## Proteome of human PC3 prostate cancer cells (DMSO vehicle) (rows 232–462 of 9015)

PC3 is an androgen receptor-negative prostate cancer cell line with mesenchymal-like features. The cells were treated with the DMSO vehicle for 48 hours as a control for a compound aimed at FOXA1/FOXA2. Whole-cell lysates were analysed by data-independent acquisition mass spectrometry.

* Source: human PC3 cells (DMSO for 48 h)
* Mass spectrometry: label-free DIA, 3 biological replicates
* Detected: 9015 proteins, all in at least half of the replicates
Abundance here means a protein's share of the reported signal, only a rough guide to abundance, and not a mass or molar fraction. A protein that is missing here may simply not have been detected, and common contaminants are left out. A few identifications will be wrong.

232. ACAT1  0.085%
233. IMPDH2  0.084%
234. ATP5PO  0.084%
235. RPL13A  0.084%
236. CPNE3  0.083%
237. KRT18  0.083%
238. PYGB  0.083%
239. PSMD2  0.083%
240. TRIM28  0.082%
241. CAPN2  0.082%
242. ZYX  0.082%
243. UBE2V1  0.082%
244. PDIA4  0.081%
245. CCT2  0.081%
246. RPL22  0.081%
247. DLD  0.081%
248. SERPINB6  0.081%
249. PRDX3  0.081%
250. HSPA6  0.081%
251. CAPNS1  0.081%
252. NOLC1  0.081%
253. RPL37A  0.08%
254. RPS2  0.08%
255. VDAC2  0.08%
256. LRPPRC  0.08%
257. CCT3  0.08%
258. MTHFD1  0.079%
259. PGLS  0.079%
260. RNH1  0.079%
261. SET  0.079%
262. SSB  0.079%
263. HPRT1  0.078%
264. SRM  0.078%
265. HNRNPR  0.078%
266. ARF1  0.077%
267. AP2A1  0.077%
268. SEPTIN9  0.077%
269. HSPA4  0.077%
270. HP1BP3  0.077%
271. PYGL  0.076%
272. SFN  0.076%
273. RPL9  0.076%
274. SEPTIN2  0.076%
275. STOML2  0.076%
276. NCL  0.076%
277. RPL36  0.076%
278. STMN1  0.076%
279. IQGAP1  0.076%
280. CCT6A  0.076%
281. MSN  0.075%
282. LMNB1  0.075%
283. RPS23  0.075%
284. NAP1L4  0.075%
285. SRSF6  0.074%
286. MT-CO2  0.074%
287. AGR2  0.074%
288. RBM3  0.074%
289. ADK  0.074%
290. GCN1  0.074%
291. MGST1  0.074%
292. AIMP2  0.074%
293. GARS1  0.073%
294. HSPE1  0.073%
295. TMX1  0.073%
296. DSTN  0.073%
297. PTBP1  0.073%
298. RAC1  0.073%
299. PSMA3  0.072%
300. NUDC  0.072%
301. RPL17  0.072%
302. FERMT2  0.072%
303. S100A11  0.071%
304. SUMO3  0.071%
305. SDHA  0.071%
306. ERO1A  0.071%
307. TPM3  0.071%
308. TXNDC5  0.071%
309. HMGB1  0.071%
310. ATIC  0.07%
311. ANXA1  0.07%
312. XRCC6  0.069%
313. PODXL  0.069%
314. DDT  0.069%
315. FLNC  0.069%
316. PGM1  0.068%
317. PARK7  0.068%
318. USP14  0.068%
319. EPHA2  0.068%
320. KRT8  0.068%
321. RPS27L  0.068%
322. GLRX3  0.068%
323. YWHAG  0.068%
324. HNRNPAB  0.067%
325. RPS28  0.067%
326. PROCR  0.067%
327. RPL3  0.067%
328. SEC23B  0.066%
329. DLAT  0.066%
330. H3-7  0.066%
331. ARHGDIA  0.065%
332. EHD1  0.065%
333. DDX3X  0.065%
334. GART  0.065%
335. TWF1  0.065%
336. SLC3A2  0.065%
337. LASP1  0.064%
338. CRIP2  0.063%
339. CBR1  0.063%
340. PPP2CB  0.063%
341. PSMC3  0.063%
342. FKBP10  0.063%
343. KHDRBS1  0.063%
344. G3BP1  0.062%
345. PHB2  0.062%
346. PPIB  0.062%
347. PSME2  0.062%
348. EIF4G2  0.062%
349. SUPT16H  0.062%
350. RBBP4  0.062%
351. MCM5  0.061%
352. TLN1  0.061%
353. SCP2  0.061%
354. ARPC3  0.061%
355. LAP3  0.061%
356. AKAP12  0.061%
357. SRI  0.061%
358. SRSF1  0.061%
359. LARS1  0.06%
360. PLIN3  0.06%
361. HYOU1  0.06%
362. HMGA1  0.06%
363. DECR1  0.06%
364. RPL10  0.06%
365. DDB1  0.06%
366. CAPZB  0.06%
367. RPL19  0.06%
368. CRABP2  0.06%
369. ITGA3  0.06%
370. ATP1A1  0.059%
371. SOD1  0.059%
372. PPA2  0.059%
373. HNRNPC  0.059%
374. RPL10A  0.059%
375. UBA1  0.059%
376. TARS1  0.059%
377. TALDO1  0.059%
378. RUVBL1  0.059%
379. OAT  0.059%
380. HNRNPA3  0.059%
381. EIF6  0.059%
382. PSMD9  0.058%
383. HSD17B12  0.058%
384. KPNA6  0.058%
385. NSF  0.058%
386. COPA  0.058%
387. GNB2  0.058%
388. CYRIB  0.058%
389. TRIM25  0.057%
390. TPD52L2  0.057%
391. PSME3  0.057%
392. SLIRP  0.057%
393. GANAB  0.057%
394. ESYT1  0.057%
395. MGST2  0.057%
396. COTL1  0.057%
397. PSMB2  0.057%
398. HNRNPL  0.057%
399. EEF1B2  0.056%
400. SRP9  0.056%
401. BLVRA  0.056%
402. GOT2  0.056%
403. GDI2  0.056%
404. HADHA  0.056%
405. HNRNPH2  0.056%
406. NRP1  0.055%
407. PRKDC  0.055%
408. HPCAL1  0.055%
409. TXNDC17  0.055%
410. SEC23A  0.055%
411. TMPO  0.055%
412. EIF2S2  0.055%
413. SERPINB5  0.055%
414. HNRNPDL  0.054%
415. TUBB6  0.054%
416. S100A10  0.054%
417. LAMP2  0.054%
418. RARS1  0.054%
419. NDUFA9  0.054%
420. RPA1  0.054%
421. PSMA1  0.053%
422. HSD17B10  0.053%
423. NUDT5  0.053%
424. CDC37  0.053%
425. VARS1  0.053%
426. MCM3  0.053%
427. RAB7A  0.053%
428. PDHB  0.053%
429. RPA3  0.053%
430. UBE2D3  0.052%
431. CYCS  0.052%
432. CAPN1  0.052%
433. CCT5  0.052%
434. DYNLL1  0.052%
435. CAND1  0.052%
436. SF3B1  0.052%
437. FARSB  0.052%
438. MCM2  0.052%
439. PEBP1  0.052%
440. RPL8  0.052%
441. APEX1  0.052%
442. PSMD1  0.051%
443. NONO  0.051%
444. EIF2S1  0.051%
445. ATP5PB  0.051%
446. ETFA  0.051%
447. HSPH1  0.051%
448. FKBP2  0.051%
449. PTGES3  0.051%
450. SRP14  0.051%
451. RPN2  0.051%
452. DDOST  0.051%
453. PSMC1  0.051%
454. SPTAN1  0.051%
455. EIF2S3  0.051%
456. PSME1  0.051%
457. FUS  0.051%
458. CAMK2G  0.051%
459. PSMB1  0.051%
460. ILF2  0.05%
461. RANBP3  0.05%
462. MCTS1  0.05%